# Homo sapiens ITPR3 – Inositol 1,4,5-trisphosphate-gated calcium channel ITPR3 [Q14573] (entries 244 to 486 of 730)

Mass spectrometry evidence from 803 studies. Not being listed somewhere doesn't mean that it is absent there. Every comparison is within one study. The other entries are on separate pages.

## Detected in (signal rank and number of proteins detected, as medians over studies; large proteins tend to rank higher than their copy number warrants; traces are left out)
• DLD-1 cells [#1600 of 4200 (8 studies, middle half 1400 to 2600)]
• colon organoids [#1500 of 3300 (3 studies, 500 to 2000)]
• astrocytes (Homo sapiens with Severe acute respiratory syndrome coronavirus 2) [#1900 of 5600 (1 study)]
• meibomian gland carcinoma cells [#1500 of 3800 (1 study)]
• OECM-1 cells [#2100 of 6700 (1 study)]
• SiHa cells (Homo sapiens with Human papillomavirus type 16) [#1600 of 3900 (1 study)]
• keratinocytes [#1600 of 4100 (6 studies, 760 to 2200)]
• DU145 cells [#2000 of 6200 (2 studies, 1600 to 2500)]
• coronary artery smooth muscle cells [#1600 of 3700 (2 studies, 890 to 2300)]
• BJ-5ta cells [#2100 of 6400 (1 study)]
• skeletal muscle myotubes [#1500 of 3400 (2 studies, 770 to 2300)]
• MIA PaCa-2 cells [#1900 of 5200 (9 studies, middle half 580 to 2300)]
• iPSC-derived astrocytes [#2200 of 6900 (2 studies, 720 to 3600)]
• blood outgrowth endothelial cells [#2400 of 8300 (1 study)]
• HFF cells infected with parasites (Toxoplasma gondii with Homo sapiens) [#1700 of 4000 (1 study)]
• lymph node [#1200 of 2000 (1 study)]
• skeletal muscle fibers [#1400 of 2800 (2 studies)]
• hepatic stellate cells [#2100 of 6400 (1 study)]
• 22Rv1 cells [#2000 of 6000 (5 studies, 900 to 3700)]
• intrahepatic cholangiocarcinoma cell lines [#1400 of 2700 (1 study)]
• OV231 cells [#2200 of 7200 (1 study)]
• articular chondrocytes [#2300 of 7200 (1 study)]
• skin tumor [#2100 of 6500 (1 study)]
• skin [#1600 of 3700 (7 studies, 1100 to 2600)]
• triple-negative breast cancer cells [#1300 of 2300 (1 study)]
• skin organoid epidermis [#2200 of 7100 (1 study)]
• bone marrow mesenchymal stem cells [#2000 of 5500 (2 studies, 1900 to 2100)]
• JHOC-5 cells [#2200 of 6900 (2 studies, 1500 to 2900)]
• LS174T cells [#2100 of 6000 (1 study)]
• nasal epithelium ALI culture (Homo sapiens with Severe acute respiratory syndrome coronavirus 2) [#1800 of 4300 (1 study)]
• nasal epithelium ALI culture [#1800 of 4300 (1 study)]
• UM-UC-3 cells [#2000 of 5200 (1 study)]
• BT12 cells [#1300 of 2400 (1 study)]
• tumor pericytes [#2100 of 5600 (1 study)]
• LNCaP cells [#2200 of 6100 (6 studies, 1000 to 4200)]
• A375R cells [#2100 of 5600 (1 study)]
• liver metastasis [#2300 of 7000 (1 study)]
• WaGa cells (Homo sapiens with Merkel cell polyomavirus) [#1800 of 4200 (1 study)]
• fibroblastic foci [#1400 of 2700 (1 study)]
• colon [#1800 of 4400 (4 studies, 1200 to 2300)]
• DKFZ-BT40 cells [#2100 of 5600 (1 study)]
• naive pluripotent stem cells [#1800 of 4300 (1 study)]
• liver endothelial cells [#2600 of 8400 (1 study)]
• intracellular in epithelial cells (Pseudomonas aeruginosa with Homo sapiens) [#1800 of 4200 (1 study)]
• ileum [#1700 of 3500 (1 study)]
• liver [#2000 of 5300 (7 studies, 1200 to 2900)]
• Mast97 cells [#2600 of 8700 (1 study)]
• Huh7 cells [#2400 of 7300 (8 studies, middle half 2100 to 4000)]
• ovarian tumor [#2400 of 7300 (3 studies, 990 to 2500)]
• breast cell lines [#1400 of 2300 (1 study)]
• parietal cortex [#1700 of 3700 (1 study)]
• A431/CCKBR cells [#1700 of 3500 (1 study)]
• BT40 cells [#2000 of 4600 (1 study)]
• breast tumor [#1900 of 4600 (5 studies, 730 to 2900)]
• bone marrow mesenchymal stromal cells [#2000 of 4800 (2 studies, 1700 to 2300)]
• C3A cells [#1700 of 3400 (1 study)]
• small airway [#1500 of 2600 (1 study)]
• SK-MEL-147 cells [#2600 of 8000 (1 study)]
• trophoblast stem cells [#1900 of 4400 (1 study)]
• A673 cells [#2300 of 5900 (2 studies, 750 to 3800)]
• bone marrow plasma cells [#2100 of 4900 (2 studies, 1800 to 2300)]
• diffuse intrinsic pontine glioma cells [#1800 of 3800 (1 study)]
• melanoma [#2600 of 7400 (2 studies, 660 to 4400)]
• SNU-387 cells [#2400 of 6300 (2 studies, 1800 to 2900)]
• Flp-In T-REx 293 cells [#2700 of 8300 (1 study)]
• thyroid [#1300 of 1900 (1 study)]
• pancreatic stroma [#1300 of 2000 (1 study)]
• HepG2 cells [#2300 of 6000 (20 studies, middle half 2100 to 3800)]
• SF188 cells [#1600 of 2800 (1 study)]
• HGEK-16 gingival keratinocytes [#1700 of 3100 (1 study)]
• RCC4 cells [#2400 of 6300 (1 study)]
• D283 Med cells [#3000 of 9600 (1 study)]
• choroid plexus organoids [#2400 of 6300 (1 study)]
• SW1463 cells [#2800 of 8600 (1 study)]
• adrenal gland [#2400 of 6300 (3 studies, 1900 to 3800)]
• HMC3 cells [#2800 of 8100 (2 studies, 2000 to 3600)]
• cancer-associated fibroblasts [#2500 of 6700 (2 studies, 1600 to 3500)]
• HGEK-16 gingival keratinocytes (Homo sapiens with Aggregatibacter aphrophilus with Aggregatibacter actinomycetemcomitans) [#1800 of 3300 (1 study)]
• skin fibroblasts [#2000 of 4100 (7 studies, 1200 to 3400)]
• brain microvascular endothelial cells [#2200 of 4900 (5 studies, 1700 to 2400)]
• transplanted colon organoids [#2100 of 4700 (1 study)]
• SH-SY5Y cells [#2600 of 7000 (6 studies, 820 to 4900)]
• sperm [#2300 of 5600 (2 studies, 82 to 4600)]
• brain [#2000 of 3800 (1 study)]
• A375 cells [#2400 of 6000 (13 studies, middle half 1500 to 2600)]
• U2OS cells [#2600 of 7000 (8 studies, middle half 1800 to 3900)]
• SW480 and SW620 cells [#1900 of 3700 (1 study)]
• MelJuSo cells [#2300 of 5000 (2 studies, 1800 to 2800)]
• BE(2)-C cells [#2800 of 7400 (1 study)]
• temporal lobe [#2000 of 3800 (1 study)]
• occipital cortex [#2000 of 3800 (1 study)]
• HGEK-16 gingival keratinocytes (Homo sapiens with Aggregatibacter aphrophilus) [#1800 of 3300 (1 study)]
• pancreatic islets [#2500 of 5800 (2 studies, 1500 to 3500)]
• RMG-1 cells [#1600 of 2500 (1 study)]
• jejunal enteroids [#2700 of 6700 (1 study)]
• SW620 cells [#2700 of 6800 (3 studies, 1700 to 2800)]
• T-ALL cells [#2800 of 7500 (1 study)]
• Panc-1 cells [#2700 of 6600 (5 studies, 660 to 3300)]
• coronary artery endothelial cells [#2300 of 4700 (3 studies, 1100 to 3200)]
• colorectal tumor [#2300 of 5100 (4 studies, 1600 to 3100)]
• HSC-6 cells [#1900 of 3200 (1 study)]
• H1944 cells [#1700 of 2700 (1 study)]
• MOLT-4 cells [#2600 of 6100 (1 study)]
• HGEK-16 gingival keratinocytes (Homo sapiens with Aggregatibacter actinomycetemcomitans) [#1900 of 3300 (1 study)]
• myotubes [#2300 of 4800 (1 study)]
• OPM-2 cells [#3000 of 8100 (1 study)]
• MDA-MB-415 cells [#2100 of 4000 (1 study)]
• U937 cells [#2900 of 7300 (1 study)]
• A431 cells [#3000 of 7900 (3 studies, 2300 to 3500)]
• C-28/I2 cells [#2100 of 3800 (1 study)]
• U251 cells [#2500 of 5400 (3 studies, 1100 to 4200)]
• Ramos cells [#2800 of 6700 (2 studies, 2500 to 3100)]
• KGN cells [#2200 of 4100 (3 studies, 1700 to 2300)]
• pancreas [#2700 of 6200 (3 studies, 1800 to 3100)]
• A549-ACE2 cells (Homo sapiens with Severe acute respiratory syndrome-related coronavirus) [#2600 of 5700 (1 study)]
• cholangiocytes [#3000 of 7500 (1 study)]
• tonsil [#2500 of 5000 (1 study)]
• H1299 cells [#3100 of 7500 (2 studies, 1800 to 4300)]
• T-REx-293 cells [#3000 of 7100 (2 studies, 2300 to 3600)]
• CD4+ T cells [#3100 of 7700 (2 studies, 3000 to 3300)]
• amniotic fluid cells [#1900 of 2700 (1 study)]
• MKL-1 cells (Homo sapiens with Merkel cell polyomavirus) [#2200 of 3900 (1 study)]
• frontal cortex [#2200 of 3700 (1 study)]
• BT-474 cells [#2800 of 6100 (3 studies, 470 to 3200)]
• CD8+ CAR-T cells [#2900 of 6400 (1 study)]
• HEK293T cells [#3000 of 7100 (15 studies, middle half 2800 to 3800)]
• endometrium [#2300 of 4000 (1 study)]
• MM.1S cells [#2700 of 5400 (5 studies, 910 to 3500)]
• HSMM-C3 cells [#2300 of 4100 (1 study)]
• PEO1 cells [#2900 of 6300 (1 study)]
• VL-17A cells [#2900 of 6100 (1 study)]
• SK-MEL-2 cells [#3000 of 6600 (1 study)]
• epidermis of skin equivalent [#2200 of 3700 (1 study)]
• LP-1 cells [#3400 of 8100 (1 study)]
• H4 neuroglioma cells [#2200 of 3500 (1 study)]
• iPSC-derived cardiomyocytes [#3500 of 8600 (2 studies, 3300 to 3700)]
• EGI-1 cells [#2900 of 5800 (1 study)]
• T2 cells [#2600 of 4700 (1 study)]
• HCC1937 cells [#2400 of 4100 (1 study)]
• induced pluripotent stem cells [#3300 of 7800 (11 studies, middle half 3100 to 4300)]
• OVCAR-3 cells [#3500 of 8700 (2 studies, 3200 to 3900)]
• AMO-1 cells [#2800 of 5300 (1 study)]
• K562 cells [#3200 of 7200 (12 studies, middle half 2900 to 4400)]
• pancreatic neuroendocrine neoplasm [#3200 of 7000 (1 study)]
• stratum corneum [#2300 of 3500 (1 study)]
• IGROV1 cells [#2800 of 5200 (1 study)]
• AML blasts [#2700 of 5000 (1 study)]
• T cells [#2400 of 4000 (1 study)]
• MAST109 cells [#3600 of 8700 (1 study)]
• HAP1 cells [#3300 of 7200 (8 studies, middle half 1800 to 3700)]
• Huh7 cells (Homo sapiens with MERS coronavirus) [#3200 of 6900 (1 study)]
• iPSC-derived cardioids [#2600 of 4600 (1 study)]
• CaOV3 cells [#2800 of 5000 (1 study)]
• patient-derived glioblastoma cells [#2500 of 4100 (1 study)]
• NCI-H1975 cells [#2900 of 5500 (2 studies, 1900 to 4000)]
• OVCAR-8 cells [#3100 of 6000 (1 study)]
• induced hepatocytes [#3100 of 5900 (1 study)]
• naive T cells [#3000 of 5400 (1 study)]
• memory T cells [#3000 of 5500 (1 study)]
• LX-2 cells [#3500 of 7300 (2 studies, 2400 to 4600)]
• embryonic stem cells [#3500 of 7200 (5 studies, 1600 to 5000)]
• Ewing sarcoma cells [#3500 of 7300 (1 study)]
• retinal pigment epithelium [#3500 of 7100 (1 study)]
• HEK293T cells (Homo sapiens with Severe acute respiratory syndrome coronavirus 2) [#3000 of 5200 (1 study)]
• jejunal enterocytes [#3200 of 6200 (1 study)]
• MNT-1 cells [#3200 of 5800 (2 studies, 1400 to 5000)]
• SK-HEP-1 cells [#2500 of 3600 (1 study)]
• pleura [#3100 of 5500 (1 study)]
• KM12L4a cells [#3200 of 5600 (1 study)]
• HCT-15 cells [#3100 of 5400 (1 study)]
• HL-60 cells [#3200 of 5700 (1 study)]
• EA.hy926 cells [#3800 of 7900 (2 studies, 2900 to 4600)]
• left atrium [#3100 of 5300 (1 study)]
• SaOS-2 cells [#3600 of 7000 (1 study)]
• Merkel cell carcinoma xenograft tumor (Homo sapiens with Mus musculus) [#4500 of 11000 (1 study)]
• NCI-H2030 cells [#3500 of 6500 (2 studies, 2700 to 4200)]
• RH36 cells [#2800 of 4300 (1 study)]
• DAOY cells [#3400 of 5900 (2 studies, 3100 to 3600)]
• cultured adipocytes [#3400 of 6000 (1 study)]
• breast [#3500 of 6600 (2 studies, 2000 to 5100)]
• HFFF-TERT fibroblasts (Homo sapiens with human cytomegalovirus) [#3300 of 5800 (1 study)]
• HepAD38 cells [#3000 of 4400 (1 study)]
• medulloblastoma [#4000 of 8200 (1 study)]
• medulloblastoma tumor [#4100 of 8300 (1 study)]
• KM12 cells [#3700 of 6700 (1 study)]
• ME-1 cells [#3400 of 5800 (1 study)]
• 143B cells [#3100 of 4500 (1 study)]
• right atrium [#3400 of 5300 (1 study)]
• OVSAHO cells [#3300 of 5000 (1 study)]
• glioblastoma cells [#3900 of 7200 (3 studies, 1600 to 4400)]
• peripheral blood leukemia cells [#3500 of 5600 (3 studies, 3500 to 3800)]
• iPSC-derived myoblasts [#3500 of 5700 (1 study)]
• urinary bladder [#3200 of 4600 (1 study)]
• peripheral blood mononuclear cells [#3500 of 5500 (2 studies, 3200 to 3800)]
• Jurkat cells [#4100 of 7500 (5 studies, 2600 to 4900)]
• LPS141 cells [#3900 of 6600 (1 study)]
• Flp-In 293 cells [#4200 of 7700 (1 study)]
• monocyte-derived macrophages [#3800 of 6200 (2 studies, 3700 to 3800)]
• CD4+CCR6+ T cells [#3400 of 5000 (1 study)]
• AML cells [#3700 of 6000 (1 study)]
• OV81.2 cells [#4100 of 7200 (1 study)]
• MV4-11 cells [#4000 of 6700 (3 studies, 2600 to 4200)]
• RC-K8 cells [#4300 of 7800 (1 study)]
• trophectoderm-like cells [#4600 of 8600 (1 study)]
• hESC-derived organoids [#4200 of 7200 (1 study)]
• exocrine pancreas [#4100 of 6700 (1 study)]
• SEM cells [#4500 of 8100 (1 study)]
• peripheral blood AML blasts [#3700 of 5500 (1 study)]
• H460 cells [#4100 of 6500 (1 study)]
• BLM cells [#4400 of 7700 (1 study)]
• iPSC-derived cardiac cells [#4200 of 6800 (1 study)]
• MOLM-13 cells [#4500 of 7600 (2 studies, 4000 to 5000)]
• EOL-1 cells [#4000 of 5900 (1 study)]
• jejunal mucosa [#4200 of 6400 (1 study)]
• pluripotent stem cells [#3900 of 5600 (1 study)]
• KG-1a cells [#4000 of 6000 (1 study)]
• Huh7 cells (Homo sapiens with SARS coronavirus) [#4300 of 6500 (1 study)]
• SKM-1 cells [#4200 of 6000 (1 study)]
• iPSC-derived endothelial cells [#4500 of 6700 (1 study)]
• kidney tubulointerstitium [#4500 of 6800 (1 study)]
• CD34+ hematopoietic stem/progenitor cells [#4600 of 7000 (1 study)]
• 293T cells [#4900 of 7600 (1 study)]
• QBI-293 cells [#4700 of 7000 (1 study)]
• 293T cells (Homo sapiens with Severe acute respiratory syndrome coronavirus 2) [#4900 of 7600 (1 study)]
• lymphoma cell lines [#5700 of 9100 (1 study)]
• Huh7 cells (Homo sapiens with Severe acute respiratory syndrome coronavirus 2) [#5200 of 7600 (1 study)]
• HMy2.C1R cells [#5400 of 7700 (1 study)]

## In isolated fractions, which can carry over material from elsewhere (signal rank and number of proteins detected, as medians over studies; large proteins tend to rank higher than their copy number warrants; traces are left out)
• HEK293T cells, microsomes [#27 of 6400 (1 study)]
• Caco-2 cells, membranes [#26 of 2600 (1 study)]
• breast cancer bone metastatic cells, Dact1 condensates [#25 of 1100 (1 study)]
• PNT2 cells, membranes [#48 of 3000 (1 study)]
• PC-3 cells, membranes [#88 of 4600 (1 study)]
• SK-BR-3 cells, membranes [#83 of 2500 (1 study)]
• HepG2 cells, mitochondria [#100 of 1700 (1 study)]
• keratinocytes, integrin adhesion complexes [#100 of 1500 (1 study)]
• HCT116 cells, mitochondria [#140 of 2700 (1 study)]
• kidney organoids, cell surface [#59 of 350 (1 study)]
• RPE1 cells, chromatin [#230 of 4600 (1 study)]
• HCT116 cells, nucleus [#230 of 3100 (4 studies, 53 to 740)]
• MIA PaCa-2 cells, cell surface [#150 of 1300 (1 study)]
• RPE1 cells, DNA-protein cross-links [#210 of 2200 (1 study)]
• N/TERT keratinocytes, cell surface [#240 of 2800 (1 study)]
• cerebral cortex, microvessels [#520 of 6100 (1 study)]